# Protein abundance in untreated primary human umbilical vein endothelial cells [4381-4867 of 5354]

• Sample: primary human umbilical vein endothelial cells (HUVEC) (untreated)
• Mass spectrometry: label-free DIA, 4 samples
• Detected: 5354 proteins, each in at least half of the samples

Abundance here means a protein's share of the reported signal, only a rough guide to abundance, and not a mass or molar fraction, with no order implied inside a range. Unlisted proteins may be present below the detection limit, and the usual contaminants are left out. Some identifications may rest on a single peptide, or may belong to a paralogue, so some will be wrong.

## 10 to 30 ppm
gene name	protein
AAMP	Angio-associated migratory cell protein
AAR2	Protein AAR2 homolog
ACADS	Short-chain specific acyl-CoA dehydrogenase, mitochondrial
ACAP2	Arf-GAP with coiled-coil, ANK repeat and PH domain-containing protein 2
ACBD5	Acyl-CoA-binding domain-containing protein 5
ACOT2	Acyl-coenzyme A thioesterase 2, mitochondrial
ACSF3	Malonate--CoA ligase ACSF3, mitochondrial
ADGRA2	Adhesion G protein-coupled receptor A2
AFG2A	ATPase family gene 2 protein homolog A
AGPAT2	1-acyl-sn-glycerol-3-phosphate acyltransferase beta
AGRN	Agrin
ALG11	GDP-Man:Man(3)GlcNAc(2)-PP-Dol alpha-1,2-mannosyltransferase
ALG3	Dol-P-Man:Man(5)GlcNAc(2)-PP-Dol alpha-1,3-mannosyltransferase
ALKBH5	RNA demethylase ALKBH5
AMDHD2	N-acetylglucosamine-6-phosphate deacetylase
ANAPC4	Anaphase-promoting complex subunit 4
AP1G2	AP-1 complex subunit gamma-like 2
APOBEC3D	DNA dC->dU-editing enzyme APOBEC-3D
APOL3	Apolipoprotein L3
AQP1	Aquaporin-1
ARAF	Serine/threonine-protein kinase A-Raf
ARFRP1	ADP-ribosylation factor-related protein 1
ARHGAP35	Rho GTPase-activating protein 35
ARHGEF15	Rho guanine nucleotide exchange factor 15
ARL15	ADP-ribosylation factor-like protein 15
ARMC6	Armadillo repeat-containing protein 6
ART4	Ecto-ADP-ribosyltransferase 4
ASPSCR1	Tether containing UBX domain for GLUT4
ATG101	Autophagy-related protein 101
ATP11C	Phospholipid-transporting ATPase IG
ATP5MC1/ATP5MC3/ATP5MC2	ATP synthase F(0) complex subunit C1, mitochondrial
ATP6V0A2	V-type proton ATPase 116 kDa subunit a 2
ATPAF1	ATP synthase mitochondrial F1 complex assembly factor 1
ATPAF2	ATP synthase mitochondrial F1 complex assembly factor 2
ATRN	Attractin
BECN1	Beclin-1
BLOC1S1	Biogenesis of lysosome-related organelles complex 1 subunit 1
BLOC1S3	Biogenesis of lysosome-related organelles complex 1 subunit 3
BNIP3L	BCL2/adenovirus E1B 19 kDa protein-interacting protein 3-like
BRAT1	Integrator complex assembly factor BRAT1
BRCC3	Lys-63-specific deubiquitinase BRCC36
BST1	ADP-ribosyl cyclase/cyclic ADP-ribose hydrolase 2
BTN2A1	Butyrophilin subfamily 2 member A1
C19orf25	UPF0449 protein C19orf25
C2orf49	Ashwin
C8orf82	UPF0598 protein C8orf82
CACNA2D1	Voltage-dependent calcium channel subunit alpha-2/delta-1
CALR3	Calreticulin-3
CASTOR2	Cytosolic arginine sensor for mTORC1 subunit 2
CBLL2	E3 ubiquitin-protein ligase CBLL2
CCDC137	Coiled-coil domain-containing protein 137
CCDC51	Mitochondrial potassium channel
CCDC90B	Coiled-coil domain-containing protein 90B, mitochondrial
CCNYL1	Cyclin-Y-like protein 1
CCPG1	Cell cycle progression protein 1
CD320	CD320 antigen
CD55	Complement decay-accelerating factor
CDK2AP1	Cyclin-dependent kinase 2-associated protein 1
CDKN2AIP	CDKN2A-interacting protein
CEP55	Centrosomal protein of 55 kDa
CETN2	Centrin-2
CHAC2	Glutathione-specific gamma-glutamylcyclotransferase 2
CHAF1B	Chromatin assembly factor 1 subunit B
CHD1	Chromodomain-helicase-DNA-binding protein 1
CHD3	Chromodomain-helicase-DNA-binding protein 3
CHKB	Choline/ethanolamine kinase
CHPF2	Chondroitin sulfate glucuronyltransferase
CIAO2A	Cytosolic iron-sulfur assembly component 2A
CIP2A	Protein CIP2A
CLCN3	H(+)/Cl(-) exchange transporter 3
CLN8	Protein CLN8
CLTCL1	Clathrin heavy chain 2
COPRS	Coordinator of PRMT5 and differentiation stimulator
COX15	Heme A synthase COX15
CRADD	Death domain-containing protein CRADD
CRLF3	Cytokine receptor-like factor 3
CTIF	CBP80/20-dependent translation initiation factor
CWC27	Spliceosome-associated protein CWC27 homolog
CXorf38	Uncharacterized protein CXorf38
CYSTM1	Cysteine-rich and transmembrane domain-containing protein 1
CYTH4	Cytohesin-4
DAG1	Dystroglycan 1
DBT	Lipoamide acyltransferase component of branched-chain alpha-keto acid dehydrogenase complex, mitochondrial
DDX19B	ATP-dependent RNA helicase DDX19B
DENND10	DENN domain-containing protein 10
DHRS7B	Dehydrogenase/reductase SDR family member 7B
DHX57	Putative ATP-dependent RNA helicase DHX57
DIPK2A	Divergent protein kinase domain 2A
DMAC2L	ATP synthase subunit s, mitochondrial
DNAAF10	Dynein axonemal assembly factor 10
DNAJC17	DnaJ homolog subfamily C member 17
DNPH1	5-hydroxymethyl-dUMP N-hydrolase
DPH2	2-(3-amino-3-carboxypropyl)histidine synthase subunit 2
EBAG9	Receptor-binding cancer antigen expressed on SiSo cells
EEF2K	Eukaryotic elongation factor 2 kinase
EHMT1	Histone-lysine N-methyltransferase EHMT1
EIF1B	Eukaryotic translation initiation factor 1b
EIF2S3B	Eukaryotic translation initiation factor 2 subunit 3B
ELMO2	Engulfment and cell motility protein 2
EMC10	ER membrane protein complex subunit 10
ENDOG	Endonuclease G, mitochondrial
ERAP2	Endoplasmic reticulum aminopeptidase 2
ERBIN	Erbin
ERLEC1	Endoplasmic reticulum lectin 1
ESM1	Endothelial cell-specific molecule 1
FAF1	FAS-associated factor 1
FAM171A1	Protein FAM171A1
FAM20B	Glycosaminoglycan xylosylkinase
FAM210B	Protein FAM210B, mitochondrial
FASTKD5	FAST kinase domain-containing protein 5, mitochondrial
FBXL18	F-box/LRR-repeat protein 18
FBXO38	F-box only protein 38
FBXO7	F-box only protein 7
FDX1	Adrenodoxin, mitochondrial
FNBP4	Formin-binding protein 4
FOSL2	Fos-related antigen 2
FUCA2	Plasma alpha-L-fucosidase
FYTTD1	UAP56-interacting factor
GALC	Galactocerebrosidase
GALT	Galactose-1-phosphate uridylyltransferase
GBP7	Guanylate-binding protein 7
GDF5	Growth/differentiation factor 5
GEMIN2	Gem-associated protein 2
GEMIN7	Gem-associated protein 7
GFM2	Ribosome-releasing factor 2, mitochondrial
GINS4	DNA replication complex GINS protein SLD5
GLIPR1	Glioma pathogenesis-related protein 1
GLMP	Glycosylated lysosomal membrane protein
GOLGA5	Golgin subfamily A member 5
GOLGA7	Golgin subfamily A member 7
GPN1	GPN-loop GTPase 1
GPRC5A	Retinoic acid-induced protein 3
GRK2	Beta-adrenergic receptor kinase 1
GSTM1	Glutathione S-transferase Mu 1
GTF2H4	General transcription factor IIH subunit 4
GXYLT1	Glucoside xylosyltransferase 1
HAX1	HCLS1-associated protein X-1
HDAC6	Protein deacetylase HDAC6
HDHD2	Haloacid dehalogenase-like hydrolase domain-containing protein 2
HECW2	E3 ubiquitin-protein ligase HECW2
HLA-E	HLA class I histocompatibility antigen, alpha chain E
HS2ST1	Heparan sulfate 2-O-sulfotransferase 1
HSF1	Heat shock factor protein 1
HSPB6	Heat shock protein beta-6
HTATIP2	Protein HTATIP2
IBA57	Iron-sulfur cluster assembly factor IBA57, mitochondrial
ICMT	Protein-S-isoprenylcysteine O-methyltransferase
IKBKG	NF-kappa-B essential modulator
INTS10	Integrator complex subunit 10
INTS15	Integrator complex subunit 15
INTS5	Integrator complex subunit 5
ITCH	E3 ubiquitin-protein ligase Itchy homolog
JUN	Transcription factor Jun
KCMF1	E3 ubiquitin-protein ligase KCMF1
KCNJ16	Inward rectifier potassium channel 16
KCNS2	Delayed-rectifier potassium channel regulatory subunit KCNS2
KDM2A	Lysine-specific demethylase 2A
KIAA1143	Uncharacterized protein KIAA1143
KIF23	Kinesin-like protein KIF23
KLC2	Kinesin light chain 2
KRI1	Protein KRI1 homolog
KSR1	Kinase suppressor of Ras 1
KYAT1	Kynurenine--oxoglutarate transaminase 1
LAGE3	EKC/KEOPS complex subunit LAGE3
LDLRAP1	Low density lipoprotein receptor adapter protein 1
LIMK2	LIM domain kinase 2
LIX1L	LIX1-like protein
LOXL2	Lysyl oxidase homolog 2
LRATD2	Protein LRATD2
LRIG1	Leucine-rich repeats and immunoglobulin-like domains protein 1
LRRC32	Transforming growth factor beta activator LRRC32
LRWD1	Leucine-rich repeat and WD repeat-containing protein 1
LTBR	Tumor necrosis factor receptor superfamily member 3
LTV1	Protein LTV1 homolog
LYRM7	Complex III assembly factor LYRM7
MAN1B1	Endoplasmic reticulum mannosyl-oligosaccharide 1,2-alpha-mannosidase
MANBAL	Protein MANBAL
MARK2	Serine/threonine-protein kinase MARK2
MB21D2	Nucleotidyltransferase MB21D2
MECOM	Histone-lysine N-methyltransferase MECOM
MED1	Mediator of RNA polymerase II transcription subunit 1
MED15	Mediator of RNA polymerase II transcription subunit 15
MED4	Mediator of RNA polymerase II transcription subunit 4
MEF2A/MEF2C/MEF2D	Myocyte-specific enhancer factor 2A
METTL13	eEF1A lysine and N-terminal methyltransferase
MGAT2	Alpha-1,6-mannosyl-glycoprotein 2-beta-N-acetylglucosaminyltransferase
MGLL	Monoglyceride lipase
MGMT	Methylated-DNA--protein-cysteine methyltransferase
MID1	E3 ubiquitin-protein ligase Midline-1
MMAA	Methylmalonic aciduria type A protein, mitochondrial
MMACHC	Cyanocobalamin reductase / alkylcobalamin dealkylase
MOB3A	MOB kinase activator 3A
MOCS2	Molybdopterin synthase catalytic subunit
MORF4L2	Mortality factor 4-like protein 2
MPV17	Mitochondrial inner membrane protein Mpv17
MRFAP1	MORF4 family-associated protein 1
MRPL30	Large ribosomal subunit protein uL30m
MRPS18C	Small ribosomal subunit protein bS18m
MSMO1	Methylsterol monooxygenase 1
MTM1	Myotubularin
NAA35	N-alpha-acetyltransferase 35, NatC auxiliary subunit
NARS2	Asparaginyl-tRNA synthetase
NCK2	Cytoplasmic protein NCK2
NDC1	Nucleoporin NDC1
NDFIP1	NEDD4 family-interacting protein 1
NEDD1	Protein NEDD1
NGDN	Neuroguidin
NME7	Nucleoside diphosphate kinase homolog 7
NMI	N-myc-interactor
NOMO1	BOS complex subunit NOMO1
NOP14	Nucleolar protein 14
NPEPL1	Probable aminopeptidase NPEPL1
NPR3	Atrial natriuretic peptide receptor 3
NR2C2AP	Nuclear receptor 2C2-associated protein
NRP1	Neuropilin-1
NT5C	5'(3')-deoxyribonucleotidase, cytosolic type
NUDT16L1	Tudor-interacting repair regulator protein
NUDT19	Acyl-coenzyme A diphosphatase NUDT19
NUF2	Kinetochore protein Nuf2
NUPR1	Nuclear protein 1
NXT1	NTF2-related export protein 1
OGFOD1	Prolyl 3-hydroxylase OGFOD1
ORC2	Origin recognition complex subunit 2
P4HA3	Prolyl 4-hydroxylase subunit alpha-3
PACS1	Phosphofurin acidic cluster sorting protein 1
PARP9	Protein mono-ADP-ribosyltransferase PARP9
PATL1	Protein PAT1 homolog 1
PBX1/PBX2	Pre-B-cell leukemia transcription factor 1
PCBD2	Pterin-4-alpha-carbinolamine dehydratase 2
PCMTD1	Protein-L-isoaspartate O-methyltransferase domain-containing protein 1
PCYT2	Ethanolamine-phosphate cytidylyltransferase
PDCD2	Programmed cell death protein 2
PEX3	Peroxisomal biogenesis factor 3
PGM5	Phosphoglucomutase-like protein 5
PHAX	Phosphorylated adapter RNA export protein
PI4KB	Phosphatidylinositol 4-kinase beta
PIEZO1	Piezo-type mechanosensitive ion channel component 1
PIGG	GPI ethanolamine phosphate transferase 2, catalytic subunit
PIK3R1	Phosphatidylinositol 3-kinase regulatory subunit alpha
PIP4K2A	Phosphatidylinositol 5-phosphate 4-kinase type-2 alpha
PIP4K2C	Phosphatidylinositol 5-phosphate 4-kinase type-2 gamma
PLCG2	1-phosphatidylinositol 4,5-bisphosphate phosphodiesterase gamma-2
PLPP3	Phospholipid phosphatase 3
POLD2	DNA polymerase delta subunit 2
POLE3	DNA polymerase epsilon subunit 3
POLR1E	DNA-directed RNA polymerase I subunit RPA49
POLR2G	DNA-directed RNA polymerase II subunit RPB7
POM121	Nuclear envelope pore membrane protein POM 121
POM121C	Nuclear envelope pore membrane protein POM 121C
POMP	Proteasome maturation protein
PPFIA1	Liprin-alpha-1
PPP1R42	Protein phosphatase 1 regulatory subunit 42
PPP6R2	Serine/threonine-protein phosphatase 6 regulatory subunit 2
PRCC	Proline-rich protein PRCC
PREPL	Prolyl endopeptidase-like
PRIM2	DNA primase large subunit
PRKD3	Serine/threonine-protein kinase D3
PRPF38B	Pre-mRNA-splicing factor 38B
PRR14L	Protein PRR14L
PRRC2B	Protein PRRC2B
PSME3IP1	PSME3-interacting protein
PSMG4	Proteasome assembly chaperone 4
PYROXD1	Pyridine nucleotide-disulfide oxidoreductase domain-containing protein 1
RAB29	Ras-related protein Rab-7L1
RALGAPB	Ral GTPase-activating protein subunit beta
RAP2A	Ras-related protein Rap-2a
RASA3	Ras GTPase-activating protein 3
RB1	Retinoblastoma-associated protein
RBM6	RNA-binding protein 6
RBMXL1	RNA binding motif protein, X-linked-like-1
RCOR1	REST corepressor 1
RETREG2	Reticulophagy regulator 2
RHOJ	Rho-related GTP-binding protein RhoJ
RIOX1	Ribosomal oxygenase 1
RMND1	Required for meiotic nuclear division protein 1 homolog
RNF181	E3 ubiquitin-protein ligase RNF181
RNF25	E3 ubiquitin-protein ligase RNF25
ROMO1	Reactive oxygen species modulator 1
RPAP1	RNA polymerase II-associated protein 1
RPL26L1	Ribosomal protein uL24-like
RPS19BP1	Active regulator of SIRT1
RPUSD2	Pseudouridylate synthase RPUSD2
RUSF1	RUS family member 1
SBF1	Myotubularin-related protein 5
SCARB1	Scavenger receptor class B member 1
SCRN3	Secernin-3
SEC11C	Signal peptidase complex catalytic subunit SEC11C
SELENOK	Selenoprotein K
SELENOS	Selenoprotein S
SEPTIN6	Septin-6
SERPINB7	Serpin B7
SGF29	SAGA-associated factor 29
SGPL1	Sphingosine-1-phosphate lyase 1
SHROOM2	Protein Shroom2
SIAE	Sialate O-acetylesterase
SIMC1	SUMO-interacting motif-containing protein 1
SIN3A	Paired amphipathic helix protein Sin3a
SIRT5	NAD-dependent protein deacylase sirtuin-5, mitochondrial
SLC11A2	Natural resistance-associated macrophage protein 2
SLC15A4	Solute carrier family 15 member 4
SLC17A5	Sialin
SLC25A15	Mitochondrial ornithine transporter 1
SLC25A17	Peroxisomal membrane protein PMP34
SLC25A40	Mitochondrial glutathione transporter SLC25A40
SLC35F2	Solute carrier family 35 member F2
SLC39A1	Zinc transporter ZIP1
SLC4A7	Sodium bicarbonate cotransporter 3
SLC7A11	Cystine/glutamate transporter
SLC7A6	Y+L amino acid transporter 2
SLFN11	Schlafen family member 11
SLU7	Pre-mRNA-splicing factor SLU7
SMAD4	Mothers against decapentaplegic homolog 4
SMAP2	Stromal membrane-associated protein 2
SMARCAD1	SWI/SNF-related matrix-associated actin-dependent regulator of chromatin subfamily A containing DEAD/H box 1
SMG9	Nonsense-mediated mRNA decay factor SMG9
SMYD3	Histone-lysine N-methyltransferase SMYD3
SNRNP27	U4/U6.U5 small nuclear ribonucleoprotein 27 kDa protein
SNUPN	Snurportin-1
SNX8	Sorting nexin-8
SRA1	Steroid receptor RNA activator 1
SRR	Serine racemase
SRXN1	Sulfiredoxin-1
SSBP3	Single-stranded DNA-binding protein 3
STAMBP	STAM-binding protein
STAT2	Signal transducer and activator of transcription 2
STK39	STE20/SPS1-related proline-alanine-rich protein kinase
STK4	Serine/threonine-protein kinase 4
STX16	Syntaxin-16
SUOX	Sulfite oxidase, mitochondrial
SUPT4H1	Transcription elongation factor SPT4
TAB1	TGF-beta-activated kinase 1 and MAP3K7-binding protein 1
TAMM41	Phosphatidate cytidylyltransferase, mitochondrial
TBC1D23	TBC1 domain family member 23
TBC1D24	TBC1 domain family member 24
TBC1D5	TBC1 domain family member 5
TBPL1	TATA box-binding protein-like 1
TCAF2	TRPM8 channel-associated factor 2
TCF4	Transcription factor 4
TDP1	Tyrosyl-DNA phosphodiesterase 1
TERF2IP	Telomeric repeat-binding factor 2-interacting protein 1
TGFB1I1	Transforming growth factor beta-1-induced transcript 1 protein
THADA	tRNA (32-2'-O)-methyltransferase regulator THADA
THBD	Thrombomodulin
TIMM17A	Mitochondrial import inner membrane translocase subunit Tim17-A
TMBIM1	Protein lifeguard 3
TMCC3	Transmembrane and coiled-coil domain protein 3
TMEM138	Transmembrane protein 138
TMEM160	Transmembrane protein 160
TMEM41B	Transmembrane protein 41B
TMF1	TATA element modulatory factor
TMPPE	Transmembrane protein with metallophosphoesterase domain
TNFAIP8	Tumor necrosis factor alpha-induced protein 8
TNFRSF10C	Tumor necrosis factor receptor superfamily member 10C
TNFSF4	Tumor necrosis factor ligand superfamily member 4
TNS1	Tensin-1
TPST2	Protein-tyrosine sulfotransferase 2
TRAF2	TNF receptor-associated factor 2
TRAPPC11	Trafficking protein particle complex subunit 11
TRAPPC12	Trafficking protein particle complex subunit 12
TRAPPC2/TRAPPC2B	Trafficking protein particle complex subunit 2
TRAPPC6B	Trafficking protein particle complex subunit 6B
TRIAP1	TP53-regulated inhibitor of apoptosis 1
TRIM33	E3 ubiquitin-protein ligase TRIM33
TSEN15	tRNA-splicing endonuclease subunit Sen15
TSEN34	tRNA-splicing endonuclease subunit Sen34
TSPAN7	Tetraspanin-7
TTC4	Tetratricopeptide repeat protein 4
TXNDC15	Thioredoxin domain-containing protein 15
UBAP1	Ubiquitin-associated protein 1
UBE2B	Ubiquitin-conjugating enzyme E2 B
UBE2C	Ubiquitin-conjugating enzyme E2 C
UBR5	E3 ubiquitin-protein ligase UBR5
UBXN6	UBX domain-containing protein 6
UFSP2	Ufm1-specific protease 2
UHRF1	E3 ubiquitin-protein ligase UHRF1
USE1	Vesicle transport protein USE1
USP9Y	Ubiquitin carboxyl-terminal hydrolase 9Y
UTP25	U3 small nucleolar RNA-associated protein 25 homolog
UXS1	UDP-glucuronic acid decarboxylase 1
VAMP4	Vesicle-associated membrane protein 4
VLDLR	Very low-density lipoprotein receptor
VPS37A	Vacuolar protein sorting-associated protein 37A
VPS37C	Vacuolar protein sorting-associated protein 37C
VPS51	Vacuolar protein sorting-associated protein 51 homolog
WARS2	Tryptophan--tRNA ligase, mitochondrial
WASH6P	WAS protein family homolog 6
WDR4	tRNA (guanine-N(7)-)-methyltransferase non-catalytic subunit WDR4
WDR45B	WD repeat domain phosphoinositide-interacting protein 3
WDR46	WD repeat-containing protein 46
WDR55	WD repeat-containing protein 55
WIPI2	WD repeat domain phosphoinositide-interacting protein 2
WIZ	Protein Wiz
YTHDF1	YTH domain-containing family protein 1
ZC3H7A	Zinc finger CCCH domain-containing protein 7A
ZC3HAV1L	Zinc finger CCCH-type antiviral protein 1-like
ZCCHC8	Zinc finger CCHC domain-containing protein 8
ZEB1	Zinc finger E-box-binding homeobox 1
ZFAND1	AN1-type zinc finger protein 1
ZFP91	E3 ubiquitin-protein ligase ZFP91
ZGPAT	Zinc finger CCCH-type with G patch domain-containing protein
ZMAT2	Zinc finger matrin-type protein 2
ZNF44	Zinc finger protein 44
ZNF512	Zinc finger protein 512
ZWILCH	Protein zwilch homolog

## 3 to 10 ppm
gene	name
ACP5	Tartrate-resistant acid phosphatase type 5
ALDH1A3	Retinaldehyde dehydrogenase 3
AP4S1	AP-4 complex subunit sigma-1
ARHGAP12	Rho GTPase-activating protein 12
ASB6	Ankyrin repeat and SOCS box protein 6
C17orf75	Protein Njmu-R1
CBX8	Chromobox protein homolog 8
CDC42SE2	CDC42 small effector protein 2
CFAP298	Cilia- and flagella-associated protein 298
CHRNG	Acetylcholine receptor subunit gamma
COG8	Conserved oligomeric Golgi complex subunit 8
CTNNAL1	Alpha-catulin
CTU1	Cytoplasmic tRNA 2-thiolation protein 1
DIS3L2	DIS3-like exonuclease 2
EIF4EBP2	Eukaryotic translation initiation factor 4E-binding protein 2
ELAVL4/ELAVL2	ELAV-like protein 4
FADS1	Acyl-CoA (8-3)-desaturase
FAM118B	Protein FAM118B
FARS2	Phenylalanine--tRNA ligase, mitochondrial
FCHO2	F-BAR domain only protein 2
FUT8	Alpha-(1,6)-fucosyltransferase
GIMAP2	GTPase IMAP family member 2
GOLM2	Protein GOLM2
GPHN	Gephyrin
HEATR5B	HEAT repeat-containing protein 5B
HMBS	Porphobilinogen deaminase
HSD17B7	3-keto-steroid reductase/17-beta-hydroxysteroid dehydrogenase 7
INTS6	Integrator complex subunit 6
KCTD21	BTB/POZ domain-containing protein KCTD21
KIAA2013	Uncharacterized protein KIAA2013
LDB1	LIM domain-binding protein 1
LDB2	LIM domain-binding protein 2
LRCH3	DISP complex protein LRCH3
LSM14B	Protein LSM14 homolog B
LZTFL1	Leucine zipper transcription factor-like protein 1
MAEA	E3 ubiquitin-protein transferase MAEA
MAN1A2	Mannosyl-oligosaccharide 1,2-alpha-mannosidase IB
MAP1LC3A	Microtubule-associated protein 1 light chain 3 alpha
MDP1	Magnesium-dependent phosphatase 1
MED17	Mediator of RNA polymerase II transcription subunit 17
METTL14	N(6)-adenosine-methyltransferase non-catalytic subunit METTL14
MFSD5	Molybdate-anion transporter
MIS12	Protein MIS12 homolog
MLLT1	Protein ENL
NBEAL2	Neurobeachin-like protein 2
NDUFAF1	Complex I intermediate-associated protein 30, mitochondrial
NFYA	Nuclear transcription factor Y subunit alpha
NID1	Nidogen-1
NMNAT1	Nicotinamide/nicotinic acid mononucleotide adenylyltransferase 1
NOM1	Nucleolar MIF4G domain-containing protein 1
NTN4	Netrin-4
PLXDC2	Plexin domain-containing protein 2
POLA2	DNA polymerase alpha subunit B
POLR3F	DNA-directed RNA polymerase III subunit RPC6
PPP2CA	Serine/threonine-protein phosphatase 2A catalytic subunit alpha isoform
PRNP	Major prion protein
QSOX1	Sulfhydryl oxidase 1
QTRT2	Queuine tRNA-ribosyltransferase accessory subunit 2
RAB2B	Ras-related protein Rab-2B
RACGAP1	Rac GTPase-activating protein 1
RANBP10	Ran-binding protein 10
SCYL3	Protein-associating with the carboxyl-terminal domain of ezrin
SESTD1	SEC14 domain and spectrin repeat-containing protein 1
SIRPA	Tyrosine-protein phosphatase non-receptor type substrate 1
SLC39A14	Metal cation symporter ZIP14
SPIN1	Spindlin-1
SPPL2B	Signal peptide peptidase-like 2B
SPRYD7	SPRY domain-containing protein 7
SSR2	Translocon-associated protein subunit beta
SUGP1	SURP and G-patch domain-containing protein 1
TBP	TATA-box-binding protein
TCP11L1	T-complex protein 11-like protein 1
TIMM29	Mitochondrial import inner membrane translocase subunit Tim29
TSPYL5	Testis-specific Y-encoded-like protein 5
UBR1	E3 ubiquitin-protein ligase UBR1
UBR7	Putative E3 ubiquitin-protein ligase UBR7
UCKL1	Uridine-cytidine kinase-like 1
USP13	Ubiquitin carboxyl-terminal hydrolase 13
UTP11	Probable U3 small nucleolar RNA-associated protein 11
VPS13A	Intermembrane lipid transfer protein VPS13A
WAPL	Wings apart-like protein homolog
WASHC2A	WASH complex subunit 2A
ZDHHC21	Palmitoyltransferase ZDHHC21